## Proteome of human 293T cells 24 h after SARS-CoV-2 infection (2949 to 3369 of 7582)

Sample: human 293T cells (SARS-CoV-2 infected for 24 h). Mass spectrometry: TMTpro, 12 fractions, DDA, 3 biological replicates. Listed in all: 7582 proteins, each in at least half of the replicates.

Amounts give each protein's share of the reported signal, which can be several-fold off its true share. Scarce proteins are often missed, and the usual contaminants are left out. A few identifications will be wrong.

2949. TMEM14C | 42 ppm
2950. BCOR | 42 ppm
2951. RPS6KA1 | 42 ppm
2952. FKBP11 | 42 ppm
2953. NGDN | 42 ppm
2954. UIMC1 | 42 ppm
2955. TTK | 42 ppm
2956. TRAPPC5 | 42 ppm
2957. MIS18A | 42 ppm
2958. EXOC6 | 42 ppm
2959. LRWD1 | 42 ppm
2960. SPATS2L | 42 ppm
2961. NUP42 | 42 ppm
2962. DERL1 | 41 ppm
2963. NEFL | 41 ppm
2964. TIMM21 | 41 ppm
2965. CTSC | 41 ppm
2966. MAP2K3 | 41 ppm
2967. ACYP1 | 41 ppm
2968. PARL | 41 ppm
2969. SAR1B | 41 ppm
2970. BTF3L4 | 41 ppm
2971. EXOC4 | 41 ppm
2972. BAIAP2L1 | 41 ppm
2973. GPAT4 | 41 ppm
2974. HMGCR | 41 ppm
2975. UBLCP1 | 41 ppm
2976. PRCC | 41 ppm
2977. CTDSPL2 | 41 ppm
2978. SREK1 | 41 ppm
2979. MVK | 41 ppm
2980. ABCB10 | 41 ppm
2981. GNB1 | 41 ppm
2982. SCAF8 | 41 ppm
2983. TMT1B | 41 ppm
2984. ABHD12 | 41 ppm
2985. SPAST | 41 ppm
2986. FIS1 | 40 ppm
2987. EXOC3 | 40 ppm
2988. RHOT2 | 40 ppm
2989. CMBL | 40 ppm
2990. TASOR2 | 40 ppm
2991. LANCL2 | 40 ppm
2992. IRF2BP1 | 40 ppm
2993. PRKACA | 40 ppm
2994. RAB34 | 40 ppm
2995. SH3BGRL3 | 40 ppm
2996. MKRN2 | 40 ppm
2997. TMED5 | 40 ppm
2998. SMC5 | 40 ppm
2999. MOB4 | 40 ppm
3000. SEPHS1 | 40 ppm
3001. HAUS6 | 40 ppm
3002. MRPS16 | 40 ppm
3003. NIBAN2 | 40 ppm
3004. ZC3H7B | 40 ppm
3005. CHAC2 | 40 ppm
3006. CBX8 | 40 ppm
3007. GADD45GIP1 | 40 ppm
3008. BDH2 | 40 ppm
3009. ARMC1 | 40 ppm
3010. MRPL38 | 40 ppm
3011. CNOT2 | 40 ppm
3012. LPCAT1 | 40 ppm
3013. MRPS6 | 40 ppm
3014. VPS13C | 40 ppm
3015. MTO1 | 39 ppm
3016. SNX9 | 39 ppm
3017. TRIP6 | 39 ppm
3018. POLR2C | 39 ppm
3019. ZBTB10 | 39 ppm
3020. TRIP11 | 39 ppm
3021. PKN1 | 39 ppm
3022. PEF1 | 39 ppm
3023. CHCHD6 | 39 ppm
3024. LRRC41 | 39 ppm
3025. UBA5 | 39 ppm
3026. ATP6AP1 | 39 ppm
3027. PHF14 | 39 ppm
3028. CCNB2 | 39 ppm
3029. HGD | 39 ppm
3030. VPS52 | 39 ppm
3031. LZTFL1 | 39 ppm
3032. NDUFB5 | 39 ppm
3033. VPS18 | 39 ppm
3034. UBE2Q1 | 39 ppm
3035. FAR1 | 39 ppm
3036. RNF213 | 39 ppm
3037. ZNF24 | 39 ppm
3038. ST6GAL1 | 39 ppm
3039. WDR74 | 39 ppm
3040. GFUS | 39 ppm
3041. KMT2A | 39 ppm
3042. C17orf75 | 39 ppm
3043. RCC1L | 39 ppm
3044. PDCD10 | 39 ppm
3045. UTP3 | 39 ppm
3046. MTARC1 | 39 ppm
3047. SEPTIN8 | 39 ppm
3048. RBM45 | 38 ppm
3049. RAB11FIP1 | 38 ppm
3050. PRKCA | 38 ppm
3051. CEP55 | 38 ppm
3052. KIFC1 | 38 ppm
3053. XPNPEP3 | 38 ppm
3054. GPD1L | 38 ppm
3055. QRICH1 | 38 ppm
3056. NDUFAB1 | 38 ppm
3057. SACS | 38 ppm
3058. PTPA | 38 ppm
3059. SMC6 | 38 ppm
3060. CAMK1 | 38 ppm
3061. ZNF687 | 38 ppm
3062. OBSL1 | 38 ppm
3063. RNF2 | 38 ppm
3064. YTHDF1 | 38 ppm
3065. MRPL27 | 38 ppm
3066. ARL1 | 38 ppm
3067. PRPF38A | 38 ppm
3068. SULT1A1 | 38 ppm
3069. SNCA | 38 ppm
3070. OSTC | 38 ppm
3071. PTBP2 | 38 ppm
3072. IGF1R | 38 ppm
3073. NAGK | 38 ppm
3074. NDUFS7 | 38 ppm
3075. CHD2 | 38 ppm
3076. SDCBP | 38 ppm
3077. MARS2 | 38 ppm
3078. USP19 | 38 ppm
3079. DERA | 37 ppm
3080. RPL26L1 | 37 ppm
3081. OS9 | 37 ppm
3082. RABGAP1 | 37 ppm
3083. DPF2 | 37 ppm
3084. EIF4E2 | 37 ppm
3085. GOLM2 | 37 ppm
3086. NDUFAF3 | 37 ppm
3087. GRK2 | 37 ppm
3088. RABL3 | 37 ppm
3089. UCK2 | 37 ppm
3090. ARG2 | 37 ppm
3091. ARFGEF1 | 37 ppm
3092. DAXX | 37 ppm
3093. LYN | 37 ppm
3094. NELFA | 37 ppm
3095. CDKAL1 | 37 ppm
3096. BCL2L13 | 37 ppm
3097. GRN | 37 ppm
3098. CLRN3 | 37 ppm
3099. MPP2 | 37 ppm
3100. GMPR2 | 37 ppm
3101. ANK3 | 37 ppm
3102. SUPT4H1 | 37 ppm
3103. RCOR1 | 37 ppm
3104. TWNK | 37 ppm
3105. SNTB1 | 37 ppm
3106. ZNF148 | 37 ppm
3107. NT5DC3 | 37 ppm
3108. NSMCE3 | 37 ppm
3109. ANAPC2 | 37 ppm
3110. ABLIM1 | 37 ppm
3111. LSM14A | 37 ppm
3112. GEMIN2 | 37 ppm
3113. CDC20 | 36 ppm
3114. NT5E | 36 ppm
3115. GUF1 | 36 ppm
3116. BRD1 | 36 ppm
3117. RBM15B | 36 ppm
3118. HELZ | 36 ppm
3119. INCENP | 36 ppm
3120. COG6 | 36 ppm
3121. ERLEC1 | 36 ppm
3122. CC2D1A | 36 ppm
3123. SMG1 | 36 ppm
3124. GIPC1 | 36 ppm
3125. SLC29A1 | 36 ppm
3126. RREB1 | 36 ppm
3127. TMEM106B | 36 ppm
3128. NUB1 | 36 ppm
3129. VAC14 | 36 ppm
3130. BABAM1 | 36 ppm
3131. GTF2E2 | 36 ppm
3132. PCYT1A | 36 ppm
3133. CHCHD4 | 36 ppm
3134. TACC1 | 36 ppm
3135. UQCRH | 36 ppm
3136. PDCD2L | 36 ppm
3137. MCRIP1 | 36 ppm
3138. RPIA | 36 ppm
3139. AAMDC | 36 ppm
3140. CPPED1 | 36 ppm
3141. NEPRO | 36 ppm
3142. AHCYL1 | 36 ppm
3143. HMG20A | 36 ppm
3144. PPP4R2 | 36 ppm
3145. KNTC1 | 36 ppm
3146. FAM98A | 36 ppm
3147. STBD1 | 36 ppm
3148. NCAPD3 | 36 ppm
3149. GOLGA5 | 36 ppm
3150. MRPL49 | 36 ppm
3151. MACROD1 | 36 ppm
3152. FMC1 | 35 ppm
3153. GET4 | 35 ppm
3154. MRPS11 | 35 ppm
3155. RABGGTB | 35 ppm
3156. PPP3CA | 35 ppm
3157. BUD31 | 35 ppm
3158. PUM2 | 35 ppm
3159. PEG10 | 35 ppm
3160. SLC37A4 | 35 ppm
3161. MTF2 | 35 ppm
3162. UPF3B | 35 ppm
3163. DR1 | 35 ppm
3164. SNAP29 | 35 ppm
3165. USP16 | 35 ppm
3166. NELFCD | 35 ppm
3167. RTCA | 35 ppm
3168. MMGT1 | 35 ppm
3169. RPS19BP1 | 35 ppm
3170. BICD2 | 35 ppm
3171. ZNF593 | 35 ppm
3172. COMMD4 | 35 ppm
3173. RFK | 35 ppm
3174. GFM2 | 35 ppm
3175. PATL1 | 35 ppm
3176. MPC2 | 35 ppm
3177. GLMN | 35 ppm
3178. MED14 | 35 ppm
3179. HARS2 | 35 ppm
3180. MARCHF5 | 35 ppm
3181. SETD7 | 35 ppm
3182. GTF2H3 | 35 ppm
3183. MGST1 | 35 ppm
3184. MRPL14 | 35 ppm
3185. ASF1B | 35 ppm
3186. RRP36 | 35 ppm
3187. CCDC93 | 35 ppm
3188. UFM1 | 35 ppm
3189. PCCA | 35 ppm
3190. CCDC137 | 35 ppm
3191. ARHGEF7 | 35 ppm
3192. XRN1 | 35 ppm
3193. MED16 | 35 ppm
3194. RABL6 | 35 ppm
3195. TBL1XR1 | 35 ppm
3196. SCAF1 | 35 ppm
3197. NECAP2 | 34 ppm
3198. TMEM38B | 34 ppm
3199. NT5C2 | 34 ppm
3200. ODR4 | 34 ppm
3201. SERPINB6 | 34 ppm
3202. SPTY2D1 | 34 ppm
3203. ZNF598 | 34 ppm
3204. CLU | 34 ppm
3205. ZNF503 | 34 ppm
3206. CLCN7 | 34 ppm
3207. TPP1 | 34 ppm
3208. POLE3 | 34 ppm
3209. MEN1 | 34 ppm
3210. WDR55 | 34 ppm
3211. PCF11 | 34 ppm
3212. SMIM12 | 34 ppm
3213. UBE2J1 | 34 ppm
3214. MPV17 | 34 ppm
3215. SMPDL3B | 34 ppm
3216. NOP10 | 34 ppm
3217. PALM2AKAP2 | 34 ppm
3218. UFC1 | 34 ppm
3219. DDX28 | 34 ppm
3220. OCRL | 34 ppm
3221. OGA | 34 ppm
3222. STK38 | 34 ppm
3223. LZIC | 34 ppm
3224. ALG2 | 34 ppm
3225. GALE | 34 ppm
3226. VPS33A | 34 ppm
3227. CRK | 34 ppm
3228. C8orf33 | 34 ppm
3229. TRMT5 | 34 ppm
3230. TAF9 | 34 ppm
3231. DECR2 | 34 ppm
3232. TGFBI | 34 ppm
3233. PROX1 | 34 ppm
3234. RAB22A | 33 ppm
3235. MRPS18B | 33 ppm
3236. RPP40 | 33 ppm
3237. TRAPPC11 | 33 ppm
3238. NECTIN2 | 33 ppm
3239. METTL3 | 33 ppm
3240. CHMP1B | 33 ppm
3241. INF2 | 33 ppm
3242. CHMP4A | 33 ppm
3243. RTN4IP1 | 33 ppm
3244. DDX31 | 33 ppm
3245. RIOX1 | 33 ppm
3246. RER1 | 33 ppm
3247. USP11 | 33 ppm
3248. SRPK2 | 33 ppm
3249. RPF1 | 33 ppm
3250. KIF20B | 33 ppm
3251. PTRHD1 | 33 ppm
3252. NOPCHAP1 | 33 ppm
3253. DHX33 | 33 ppm
3254. GNPNAT1 | 33 ppm
3255. TRIP10 | 33 ppm
3256. UBE2E1 | 33 ppm
3257. EPHB4 | 33 ppm
3258. CCNK | 33 ppm
3259. RPP38 | 33 ppm
3260. PIGK | 33 ppm
3261. ESS2 | 33 ppm
3262. RAB8B | 33 ppm
3263. NME6 | 33 ppm
3264. PPM1F | 33 ppm
3265. UQCC2 | 33 ppm
3266. RAD51AP1 | 33 ppm
3267. HIRA | 33 ppm
3268. SLC25A12 | 33 ppm
3269. PPM1A | 32 ppm
3270. LNPK | 32 ppm
3271. SARDH | 32 ppm
3272. NRP1 | 32 ppm
3273. RNF214 | 32 ppm
3274. GIT1 | 32 ppm
3275. FKBP15 | 32 ppm
3276. DCTPP1 | 32 ppm
3277. TMT1A | 32 ppm
3278. MAP2K6 | 32 ppm
3279. ESPL1 | 32 ppm
3280. PAPSS2 | 32 ppm
3281. PPIL3 | 32 ppm
3282. ATP2B4 | 32 ppm
3283. MAOA | 32 ppm
3284. OSGEP | 32 ppm
3285. MT-ND5 | 32 ppm
3286. SYPL1 | 32 ppm
3287. SSU72 | 32 ppm
3288. DHODH | 32 ppm
3289. ATP6AP2 | 32 ppm
3290. RAB23 | 32 ppm
3291. RINT1 | 32 ppm
3292. SRSF10 | 32 ppm
3293. ENTPD5 | 32 ppm
3294. SLC7A2 | 32 ppm
3295. PPFIBP1 | 32 ppm
3296. VTI1B | 32 ppm
3297. UBXN7 | 32 ppm
3298. TRAPPC4 | 32 ppm
3299. MPG | 32 ppm
3300. NUDT3 | 32 ppm
3301. ARIH2 | 32 ppm
3302. ACY1 | 32 ppm
3303. ZNF622 | 32 ppm
3304. COPS8 | 32 ppm
3305. MIEF1 | 32 ppm
3306. POLR3C | 32 ppm
3307. SENP3 | 32 ppm
3308. COG1 | 32 ppm
3309. SLC27A2 | 32 ppm
3310. EPS8 | 32 ppm
3311. YEATS4 | 32 ppm
3312. SLC2A1 | 32 ppm
3313. COL18A1 | 32 ppm
3314. CDC34 | 32 ppm
3315. GTF2B | 31 ppm
3316. ERBB2 | 31 ppm
3317. ZC3H7A | 31 ppm
3318. YIPF3 | 31 ppm
3319. RAB5B | 31 ppm
3320. INTS9 | 31 ppm
3321. MAP3K7 | 31 ppm
3322. SPAG7 | 31 ppm
3323. AK6 | 31 ppm
3324. IREB2 | 31 ppm
3325. ICMT | 31 ppm
3326. RBMX2 | 31 ppm
3327. GSK3A | 31 ppm
3328. CTPS2 | 31 ppm
3329. LPCAT3 | 31 ppm
3330. TMEM223 | 31 ppm
3331. RNF114 | 31 ppm
3332. GCLM | 31 ppm
3333. GOLM1 | 31 ppm
3334. NOVA1 | 31 ppm
3335. SUMO4 | 31 ppm
3336. HTRA2 | 31 ppm
3337. TP53RK | 31 ppm
3338. VPS51 | 31 ppm
3339. ZNF106 | 31 ppm
3340. RPS29 | 31 ppm
3341. INTS4 | 31 ppm
3342. AACS | 31 ppm
3343. SELENOF | 31 ppm
3344. FAM114A2 | 31 ppm
3345. PPOX | 31 ppm
3346. EXOSC4 | 31 ppm
3347. FAM91A1 | 31 ppm
3348. CLP1 | 31 ppm
3349. UPF2 | 31 ppm
3350. RPP30 | 31 ppm
3351. TPMT | 31 ppm
3352. GCLC | 31 ppm
3353. ACSF2 | 31 ppm
3354. ZFYVE16 | 31 ppm
3355. ZNF330 | 31 ppm
3356. MRPL34 | 30 ppm
3357. DCUN1D1 | 30 ppm
3358. DNPH1 | 30 ppm
3359. HMCES | 30 ppm
3360. CLSPN | 30 ppm
3361. SLC38A1 | 30 ppm
3362. CKS1B | 30 ppm
3363. FAIM | 30 ppm
3364. FOXK2 | 30 ppm
3365. CGGBP1 | 30 ppm
3366. TIMM9 | 30 ppm
3367. ANKRD17 | 30 ppm
3368. EXOC5 | 30 ppm
3369. UBE2Z | 30 ppm